Trypanosoma brucei Tb927.1.4280, PDZ domain-containing protein

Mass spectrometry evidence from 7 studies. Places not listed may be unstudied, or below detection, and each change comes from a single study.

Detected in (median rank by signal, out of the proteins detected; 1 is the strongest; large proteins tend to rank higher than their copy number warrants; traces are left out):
* bloodstream form — no. 910 of 3900 (1 study)
* cultured cells — no. 980 of 3500 (5 studies, 770 to 1700)
* bloodstream-form parasites (Trypanosoma brucei brucei with Mus musculus) — no. 1400 of 5300 (1 study)